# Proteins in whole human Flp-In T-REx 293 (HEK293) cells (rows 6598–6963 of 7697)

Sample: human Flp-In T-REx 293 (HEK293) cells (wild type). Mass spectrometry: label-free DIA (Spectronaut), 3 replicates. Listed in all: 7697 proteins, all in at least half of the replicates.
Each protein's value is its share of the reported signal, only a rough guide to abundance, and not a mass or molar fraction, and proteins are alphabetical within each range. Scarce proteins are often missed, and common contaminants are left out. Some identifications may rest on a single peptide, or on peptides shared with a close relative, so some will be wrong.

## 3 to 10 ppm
ABCB8
ABCG2
ABITRAM
ABL1
ADAT2
ADCK2
ADCY3
ADCY6
ADGRL1
AFF1
AFTPH
AGGF1
AGO3
ALAS1
ALKBH8
AMACR
AMN1
ANAPC15
ANKRD40
AP5B1
APBB2
APEX2
ARB2A
ARHGAP18
ARHGEF39
ARID3B
ARL13B
ASDURF
ATF6
ATP23
ATP9B
BACH1
BARD1
BBS2
BCL2
BNIP3L
BRMS1L
BRSK2
BSCL2
BTG3
BTN3A2
C16orf87
C1GALT1
C1GALT1C1
C3orf38
C5orf34
C9orf72
CABIN1
CACNA2D2
CALHM5
CAPN15
CASP10
CCDC18
CCDC77
CCHCR1
CCP110
CD109
CDC37L1
CELSR1
CENPC
CENPL
CENPN
CENPQ
CEP112
CEP44
CFAP418
CHD9
CHIC2
CHPT1
CHST10
CHTF8
CIBAR1
CIC
CLASRP
CLK4
CMC2
CMIP
CNEP1R1
CNPY4
CNTNAP1
COA5
COLEC12
COMMD6
COX10
CPTP
CRACD
CRCP
CRLS1
CRTC3
CSGALNACT2
CSNK1G2
CTDSPL
CYLD
CYP2J2
CYP2S1
CYP2U1
DAAM1
DCAF10
DEPDC1B
DEPDC5
DGKZ
DHRSX
DNAAF2
DNAL1
DNAL4
DOCK8
DPY19L4
DSN1
DTNB
EIF4ENIF1
EMB
EMC9
ERCC6
ESRRA
FAM171A2
FAM193A
FAM32A
FBXL15
FBXL4
FBXO44
FBXW2
FBXW4
FBXW8
FGFR1
FHIP1B
FIRRM
FKBP7
FOXP2
FRMD6
FUNDC1
FZD7
GALNT10
GALNT16
GDPGP1
GEMIN7
GGNBP2
GID4
GINM1
GLRX
GNB5
GNPTG
GOLGA1
GOLM2
GON4L
GORAB
GPM6A
HOXB6
ICE2
ICOSLG
IFNGR1
IFT122
IFT22
IFT46
IFT80
IMMP2L
IPP
JPH1
KAZN
KBTBD8
KCNAB2
KIF3B
KLF16
KLHL41
KLHL8
LIAS
LITAF
LLGL2
LMTK2
LNX2
LRP1B
LRP8
LRRC42
LRRC8E
LYZ
MAP3K1
MAP3K6
MAP4K3
MAPDA
MAPK7
MARF1
MARK4
MCL1
MCUB
MDK
MED7
MELTF
METTL18
MEX3A
Mgu
MICU3
MIS18BP1
MSANTD2
MSRA
MTFR1L
MTG2
MTIF3
MYCBP
NAA38
NAPB
NARF
NAV1
NAXD
NBEAL1
NCOA2
NCOR2
NDRG2
NDUFAF6
NFIA
NFIX
NFKBIE
NHERF2
NSL1
NTAN1
NUMBL
OSCP1
OSTM1
PABIR2
PAFAH2
PATZ1
PAX3
PAX6
PBXIP1
PCDH7
PCGF6
PDCD7
PGBD5
PHACTR2
PHC3
PHYH
PIGL
PIK3CA
PIMREG
PLA2G12A
PLEKHG4
PLEKHH3
PLXNA2
PLXNA3
PNMA1
POLI
POLR2M
POMT2
PORCN
PPP1R35
PPP1R3D
PPTC7
PRDM2
PRKAB2
PRR5
PSEN1
RAB36
RAD51B
RAP1GAP
RAPGEF2
RBM41
RBMS2
REPIN1
RETREG2
RFWD3
RFX3
RHBDD1
RIPK4
RNASEL
RNF10
RNF187
RNF220
RNF31
RNF5
RNF8
RSRC1
SALL2
SAV1
SECISBP2
SERGEF
SERINC3
SFMBT1
SHB
SIRPA
SIRT3
SIX1
SLBP
SLC10A7
SLC31A1
SLC35A1
SLC39A10
SLC7A11
SLC9A7
SMAD5
SNAP91
SNAPC3
SNRNP35
SNX14
SNX8
SP3
SPAG1
SPPL2B
STARD3
STBD1
STEAP2
STIMATE
STK16
STK3
STK33
STMN3
SUCO
SUGCT
SUMF1
SYK
SYNJ2
TADA1
TATDN2
TBC1D9
TBCK
TC2N
TEAD1
TERF1
TGIF2
TIMM8B
TM2D1
TMEM185B
TMEM231
TMEM50B
TMPPE
TMUB1
TMUB2
TOMM40L
TP53I11
TRADD
TRAM2
TRIM13
TRIM21
TRIM41
TRIM47
TRIP10
TSPAN33
TSTD2
TTC12
TTC14
TTC39B
TUBGCP5
TUFT1
TYW5
UBOX5
UPF3A
UPP1
USP42
WDFY3
WDR20
WNT5A
XPR1
YDJC
ZBTB40
ZC3H8
ZCRB1
ZDHHC3
ZEB2
ZFAND1
ZFHX4
ZG16B
ZNF121
ZNF385A
ZNF646
ZNF771
ZNF8
ZNF800
ZNF813
ZRSR2